NFKB2, Nuclear factor kappa B subunit 2 in Chlorocebus sabaeus

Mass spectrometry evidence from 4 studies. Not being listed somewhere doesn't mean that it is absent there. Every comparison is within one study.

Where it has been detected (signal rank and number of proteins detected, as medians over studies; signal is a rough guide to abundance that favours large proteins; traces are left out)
• Vero E6 cells  no. 1600 of 6100 (1 study)
• Vero E6 cells (Chlorocebus sabaeus with Severe acute respiratory syndrome coronavirus 2)  no. 2200 of 4400 (3 studies, 780 to 2600)
• COS-7 cells  no. 3500 of 7900 (1 study)

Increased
• SARS-CoV-2 infection (24 h) vs mock — Vero E6 African green monkey kidney cells — 1.5× (n=3)